Title: TOX4 – TOX high mobility group box family member 4 in Homo sapiens (entries 1 to 236 of 472)

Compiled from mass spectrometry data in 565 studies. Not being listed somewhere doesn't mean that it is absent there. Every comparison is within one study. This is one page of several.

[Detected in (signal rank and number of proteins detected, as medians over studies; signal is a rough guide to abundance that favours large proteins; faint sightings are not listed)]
HMy2.C1R cells; no. 780 of 7700 (1 study)
mammary xenograft tumor (Homo sapiens with Mus musculus); no. 1600 of 8100 (1 study)
neurons; no. 1600 of 5800 (1 study)
OCI-Ly1 cells; no. 1800 of 7900 (1 study)
SNU-C5 cells (Homo sapiens with Escherichia coli); no. 2000 of 9100 (1 study)
double-positive cells; no. 1600 of 5800 (1 study)
MAST109 cells; no. 2000 of 8700 (1 study)
SNU-C5 cells; no. 1900 of 8000 (1 study)
OV231 cells; no. 1800 of 7200 (1 study)
EGI-1 cells; no. 1700 of 5800 (1 study)
HSC-6 cells; no. 1300 of 3200 (1 study)
VL-17A cells; no. 1800 of 6100 (1 study)
HaCaT cells (Homo sapiens with Human alphaherpesvirus 1); no. 1700 of 5800 (1 study)
Mast97 cells; no. 2200 of 8700 (1 study)
SCC13 cells; no. 1500 of 4400 (1 study)
THP-1 macrophages (Homo sapiens with Vaccinia virus); no. 2000 of 7200 (1 study)
H460 cells; no. 2000 of 6500 (1 study)
Flp-In T-REx 293 cells; no. 2200 of 8300 (1 study)
293T cells (Homo sapiens with Severe acute respiratory syndrome coronavirus 2); no. 2200 of 7600 (1 study)
LNCaP AI cells; no. 2100 of 6700 (1 study)
293T cells; no. 2200 of 7600 (1 study)
HFFF2 cells (Homo sapiens with Human betaherpesvirus 5); no. 2100 of 6800 (1 study)
tumor; no. 2000 of 6200 (1 study)
cultured breast cell line; no. 2200 of 6900 (1 study)
SNU-423 cells; no. 2100 of 6600 (1 study)
HCT-15 cells; no. 2000 of 5900 (2 studies, 960 to 3100)
fibroblasts (Homo sapiens with Human betaherpesvirus 5); no. 2200 of 6900 (1 study)
KM12 cells; no. 2200 of 6700 (1 study)
Hep3B2.1-7 cells; no. 2200 of 6600 (1 study)
LNCaP cells; no. 2100 of 6000 (7 studies, 860 to 3900)
SEM cells; no. 2500 of 8100 (1 study)
pleura; no. 2000 of 5500 (1 study)
LM2 cells; no. 2400 of 7400 (1 study)
PEO1 cells; no. 2200 of 6300 (1 study)
KCNR cells; no. 2600 of 8700 (1 study)
OV81.2 cells; no. 2400 of 7200 (1 study)
MEL202 R625G-DEG cells; no. 2500 of 7900 (1 study)
Panc 10.05 cells; no. 2100 of 5500 (1 study)
DAOY cells; no. 2200 of 5900 (2 studies, 2000 to 2400)
AMO-1 cells; no. 2100 of 5300 (1 study)
embryoid bodies; no. 2500 of 7200 (1 study)
AsPC-1 cells; no. 2400 of 6700 (1 study)
Huh7 cells (Homo sapiens with Severe acute respiratory syndrome coronavirus 2); no. 2300 of 5900 (2 studies, 2200 to 2300)
HMC3 cells; no. 2600 of 8100 (2 studies, 1200 to 4000)
MDA-MB-231-LM2 cells; no. 2200 of 5600 (1 study)
BE(2)-C cells; no. 2500 of 7400 (1 study)
SW1990 cells; no. 2500 of 7000 (1 study)
SF188 cells; no. 1600 of 2800 (1 study)
embryonic stem cells; no. 2500 of 7100 (6 studies, 1300 to 3300)
Jurkat cells; no. 2600 of 7500 (7 studies, 2000 to 5000)
EBC-1 cells; no. 2100 of 5000 (2 studies, 1400 to 2900)
MOLT-4 cells; no. 2300 of 5600 (2 studies, 1800 to 2800)
HFFF-TERT fibroblasts (Homo sapiens with human cytomegalovirus); no. 2300 of 5800 (1 study)
SK-N-BE(2) cells; no. 2300 of 5600 (1 study)
BT-474 cells; no. 2400 of 6100 (3 studies, 1900 to 3600)
T-ALL cells; no. 2700 of 7500 (1 study)
NCI-H660 cells; no. 3000 of 9500 (1 study)
iPSC-derived cardiomyocytes; no. 3300 of 11000 (1 study)
CD4+ T cells; no. 2800 of 7700 (2 studies, 2000 to 3500)
RC-K8 cells; no. 2800 of 7800 (1 study)
synovial fibroblasts; no. 1500 of 2200 (1 study)
BT12 cells; no. 1500 of 2400 (1 study)
lymphoma cell lines; no. 3100 of 9100 (1 study)
cervical squamous cell carcinoma cells; no. 2500 of 6300 (1 study)
iPSC-derived neuronal cells; no. 2800 of 7600 (1 study)
iPSC-derived neural cells; no. 2900 of 8300 (1 study)
neural progenitor cells; no. 2800 of 7300 (3 studies, 1400 to 2900)
prostate tumor orthograft (Homo sapiens with Mus musculus); no. 1700 of 2700 (1 study)
AC16 cells; no. 2700 of 6500 (2 studies, 2400 to 3000)
SK-N-BE(2) cells (Homo sapiens with Human alphaherpesvirus 3); no. 2500 of 5600 (1 study)
NB1 cells; no. 3000 of 8300 (2 studies)
iPSC-derived astrocytes; no. 2800 of 6900 (2 studies, 1900 to 3600)
HL-60 cells; no. 2500 of 5600 (2 studies, 2300 to 2700)
induced pluripotent stem cells; no. 2900 of 7700 (12 studies, middle half 2800 to 3200)
MCF7 and T47D cells; no. 2900 of 7400 (1 study)
SCC-25 cells; no. 1900 of 3300 (1 study)
prostate cancer cells; no. 3100 of 8400 (2 studies)
ovarian clear cell carcinoma cells; no. 2600 of 6100 (1 study)
HCT116 cells; no. 2700 of 6300 (21 studies, middle half 2500 to 3400)
SeAx cells; no. 2000 of 3500 (1 study)
SK-BR-3 cells; no. 2600 of 5700 (2 studies, 2000 to 3100)
Ewing sarcoma xenograft tumors (Homo sapiens with Mus musculus); no. 2600 of 5600 (1 study)
NALM-6 cells; no. 3100 of 8100 (1 study)
RKO cells; no. 2900 of 7000 (5 studies, 2900 to 3900)
pancreatic cancer cells; no. 2700 of 5900 (2 studies, 2300 to 3000)
mesangial cells; no. 2900 of 6800 (1 study)
A1847 cells; no. 2300 of 4400 (1 study)
Ishikawa cells; no. 2900 of 6800 (1 study)
neural stem cells; no. 3200 of 8400 (2 studies, 2500 to 3900)
SH-SY5Y cells; no. 3000 of 7500 (11 studies, middle half 2300 to 3600)
SK-N-SH cells (Homo sapiens with Severe acute respiratory syndrome coronavirus 2); no. 2400 of 4600 (1 study)
SW480 cells; no. 3100 of 7900 (5 studies, 2100 to 4700)
HEK293 cells; no. 2900 of 7000 (33 studies, middle half 2400 to 3400)
iPSC-derived astrocytes (Homo sapiens with JC polyomavirus); no. 3100 of 7600 (1 study)
Huh7 cells; no. 3000 of 7400 (9 studies, middle half 2900 to 3600)
HEK293T cells; no. 2800 of 6300 (27 studies, middle half 2300 to 3300)
N/TERT-1 keratinocytes; no. 2900 of 6900 (1 study)
KYSE-270 cells; no. 3200 of 8300 (1 study)
Flp-In 293 cells; no. 3100 of 7700 (1 study)
HAP1 cells; no. 3000 of 7100 (9 studies, middle half 2800 to 4100)
A375R cells; no. 2700 of 5600 (1 study)
OCI-AML2 cells; no. 2600 of 5200 (2 studies, 2000 to 3100)
hTERT RPE-1 cells; no. 3200 of 7800 (2 studies, 2800 to 3500)
OVCAR-8 cells; no. 2800 of 6000 (1 study)
H441 cells; no. 3100 of 7600 (3 studies, 1700 to 4200)
stem cell-derived islets; no. 2500 of 4700 (1 study)
LGG275 astrocytoma cells; no. 2600 of 5300 (1 study)
fibroblasts (Homo sapiens with human cytomegalovirus); no. 3000 of 6600 (1 study)
stem cell-derived cerebral organoids; no. 2700 of 5600 (1 study)
RD cells; no. 3200 of 7700 (2 studies, 3000 to 3400)
gastric cancer cell lines; no. 3200 of 7500 (1 study)
SUM159PT cells; no. 2800 of 6000 (4 studies, 1600 to 3800)
JJN-3 cells; no. 3400 of 8400 (1 study)
Kasumi-1 cells; no. 2500 of 4500 (3 studies, 2300 to 3700)
T-REx-293 cells; no. 3100 of 7100 (2 studies, 3000 to 3200)
PC-3 cells; no. 3100 of 6900 (7 studies, 2000 to 4100)
BeWo b30 cells; no. 2300 of 4000 (1 study)
Ramos cells; no. 2800 of 5500 (2 studies, 2400 to 3100)
SU.86.86 cells; no. 3300 of 7900 (1 study)
glioma stem cells; no. 3100 of 7000 (3 studies, 2000 to 4100)
pericytes (Homo sapiens with Severe acute respiratory syndrome coronavirus 2); no. 3000 of 6500 (1 study)
HFFF-TERT fibroblasts (Homo sapiens with Human betaherpesvirus 5); no. 3100 of 7000 (2 studies, 3000 to 3200)
foreskin fibroblasts; no. 3200 of 7200 (1 study)
colon cancer cells; no. 2900 of 6100 (1 study)
brain organoids (Homo sapiens with Oropouche virus); no. 2700 of 5200 (1 study)
MNT-1 cells; no. 2900 of 5800 (2 studies, 2100 to 3600)
MM.1S cells; no. 3000 of 6400 (6 studies, 1300 to 3700)
DLD-1 cells; no. 3100 of 6600 (5 studies, 1500 to 3600)
K562 cells; no. 3100 of 6900 (17 studies, middle half 2400 to 3400)
LP-1 cells; no. 3400 of 8100 (1 study)
OPM-2 cells; no. 3400 of 8100 (1 study)
KBM-7 cells; no. 3300 of 7500 (1 study)
HT-29 cells; no. 3500 of 8300 (4 studies, 2600 to 4200)
PSN1 cells; no. 3600 of 8900 (1 study)
cancer cell lines; no. 3200 of 6900 (2 studies, 3100 to 3200)
MIA PaCa-2 cells; no. 3000 of 6100 (7 studies, 1800 to 3400)
22Rv1 cells; no. 2800 of 5200 (5 studies, 1200 to 3700)
Huh7 xenograft tumor (Homo sapiens with Mus musculus); no. 2500 of 4400 (1 study)
TIG-3 cells; no. 3100 of 6700 (1 study)
QBI-293 cells; no. 3200 of 7000 (1 study)
MCF7 cells; no. 3200 of 6900 (12 studies, middle half 2800 to 3800)
MD55A3 cells; no. 3400 of 7700 (1 study)
GSC456 glioblastoma stem cells; no. 3200 of 7000 (1 study)
pericytes (Homo sapiens with Human immunodeficiency virus 1 with Severe acute respiratory syndrome coronavirus 2); no. 3100 of 6500 (1 study)
neuroblastoma cells; no. 2400 of 3800 (1 study)
U-87 MG cells; no. 3400 of 7900 (2 studies, 2700 to 4200)
A375 cells; no. 3000 of 6200 (10 studies, middle half 2700 to 3200)
A549-ACE2 cells (Homo sapiens with Severe acute respiratory syndrome-related coronavirus); no. 2700 of 4800 (1 study)
kidney organoids; no. 2300 of 3500 (1 study)
A549 cells; no. 3300 of 7300 (15 studies, middle half 2700 to 4000)
MCF10A cells; no. 3300 of 7200 (5 studies, 2500 to 4500)
skin tumor; no. 3200 of 6500 (1 study)
MelJuSo cells; no. 3200 of 6700 (1 study)
THP-1 cells; no. 3000 of 6100 (10 studies, middle half 2700 to 3500)
Caco-2 cells; no. 3400 of 7400 (1 study)
induced neurons; no. 3200 of 6700 (4 studies, 2000 to 5000)
PANC-1 cells; no. 3400 of 7200 (4 studies, 3300 to 4600)
D283 Med cells; no. 3900 of 9600 (1 study)
telencephalic organoids; no. 3000 of 5900 (1 study)
T24 cells; no. 3500 of 7700 (2 studies, 2900 to 4100)
T47D cells; no. 3000 of 5700 (2 studies, 2500 to 3500)
EA.hy926 cells; no. 3500 of 7900 (2 studies, 3200 to 3900)
SKOV3-IP1 cells; no. 3200 of 6300 (1 study)
melanoma; no. 3400 of 7400 (2 studies, 2800 to 4000)
imBMEP-A cells; no. 2400 of 3500 (1 study)
Hs 578T cells; no. 3000 of 5600 (2 studies, 2700 to 3300)
HPAC cells; no. 3100 of 6100 (1 study)
H1299 cells; no. 3100 of 5900 (2 studies, 2400 to 3700)
OVCAR-3 cells; no. 3700 of 8700 (2 studies, 1800 to 5700)
naive pluripotent stem cells; no. 2600 of 4300 (1 study)
cerebral organoids; no. 3300 of 6800 (3 studies, 2400 to 3700)
MDA-MB-231 cells; no. 3200 of 6400 (11 studies, middle half 2800 to 3700)
iPSC-derived dopaminergic neurons; no. 3800 of 8800 (1 study)
ARPE-19 cells; no. 3700 of 8300 (1 study)
LPS141 cells; no. 3300 of 6600 (1 study)
A549-ACE2 cells (Homo sapiens with Severe acute respiratory syndrome coronavirus 2); no. 2900 of 5200 (3 studies, 2800 to 4400)
KG-1a cells; no. 3100 of 6000 (1 study)
hematopoietic stem cells; no. 2400 of 3500 (1 study)
U2OS cells; no. 3500 of 7400 (9 studies, middle half 2900 to 3700)
Calu-3 cells; no. 3500 of 7400 (2 studies, 3200 to 3800)
WM239A cells; no. 3400 of 7200 (1 study)
Calu-3 cells (Homo sapiens with Severe acute respiratory syndrome coronavirus 2); no. 3500 of 7400 (3 studies, 3500 to 3800)
MRC-5 cells (Homo sapiens with Simian adenovirus Y25 with Severe acute respiratory syndrome coronavirus 2); no. 3100 of 5900 (1 study)
A549 cells (Homo sapiens with Simian adenovirus Y25 with Severe acute respiratory syndrome coronavirus 2); no. 3300 of 6400 (1 study)
urothelial tumor cells; no. 2500 of 3700 (1 study)
cancer-associated fibroblasts; no. 3300 of 6400 (1 study)
T cells; no. 2900 of 4900 (2 studies, 2700 to 3000)
aortic smooth muscle cells; no. 3000 of 5300 (1 study)
HEK293 Flp-In cells; no. 3800 of 8400 (1 study)
monocytes; no. 2600 of 3900 (1 study)
A2780 cells; no. 3600 of 7600 (2 studies, 3400 to 3700)
HepG2 cells; no. 3600 of 7800 (12 studies, middle half 3300 to 4300)
HT-1080 cells; no. 3800 of 8500 (2 studies, 3600 to 4000)
A549-ACE2 cells; no. 2800 of 4700 (2 studies, 2700 to 2900)
KG-1 cells; no. 3200 of 6000 (1 study)
NCI-H2030 cells; no. 3100 of 5600 (2 studies, 3000 to 3200)
colon organoids; no. 3600 of 7500 (1 study)
SD-1 cells; no. 3100 of 5700 (1 study)
peripheral blood leukemia cells; no. 3100 of 5600 (3 studies, 2800 to 3300)
JeKo-1 cells; no. 3100 of 5500 (1 study)
AML cells; no. 3100 of 5700 (3 studies, 2900 to 3800)
CD4+CCR6+ T cells; no. 2900 of 5000 (1 study)
granulosa cells; no. 3200 of 5700 (1 study)
Ewing sarcoma cells; no. 3600 of 7300 (1 study)
trophectoderm-like cells; no. 3900 of 8600 (1 study)
HSMM-C3 cells; no. 2700 of 4100 (1 study)
451Lu cells; no. 2600 of 4000 (1 study)
HFFF2 cells; no. 3500 of 6700 (1 study)
aortic endothelial cells; no. 3900 of 8600 (1 study)
iPSC-derived retinal pigment epithelium; no. 3700 of 7600 (1 study)
BT-20 cells; no. 3800 of 8100 (1 study)
U-937 cells; no. 3400 of 6400 (3 studies, 2900 to 3900)
iPSC-derived cardiac cells; no. 3500 of 6800 (1 study)
breast tumor; no. 3500 of 6700 (1 study)
NCI-H929 cells; no. 3900 of 8500 (1 study)
RH36 cells; no. 2800 of 4300 (1 study)
NCI-H1568 cells; no. 3600 of 7200 (1 study)
OCI-AML3 cells; no. 3300 of 6000 (1 study)
blastocyst; no. 3200 of 5800 (1 study)
iPSC-derived endothelial cells; no. 3500 of 6700 (1 study)
brain endothelial cells; no. 3900 of 8500 (1 study)
MRC-5 cells; no. 3300 of 5900 (1 study)
dermal microvascular endothelial cells; no. 3500 of 6700 (2 studies, 3100 to 3900)
DU145 cells; no. 3400 of 6200 (2 studies, 3100 to 3700)
skin fibroblasts; no. 3200 of 5700 (3 studies, 2400 to 3600)
Caco-2 cells (Homo sapiens with Severe acute respiratory syndrome coronavirus 2); no. 3400 of 6300 (2 studies, 3400 to 3500)
A431 cells; no. 3900 of 8000 (2 studies, 2700 to 5000)
DKFZ-BT40 cells; no. 3300 of 5600 (1 study)
Huh7 cells (Homo sapiens with MERS coronavirus); no. 3600 of 6900 (1 study)
PNT1A cells; no. 3200 of 5300 (1 study)
BJ-5ta cells; no. 3500 of 6400 (1 study)
WaGa cells (Homo sapiens with Merkel cell polyomavirus); no. 2800 of 4200 (1 study)
MV4-11 cells; no. 3400 of 6000 (5 studies, 2100 to 4600)
MOLM-13 cells; no. 3800 of 7600 (2 studies, 3700 to 3900)
testis; no. 3300 of 5700 (1 study)
THP-1 macrophages; no. 3300 of 5600 (3 studies, 1700 to 3600)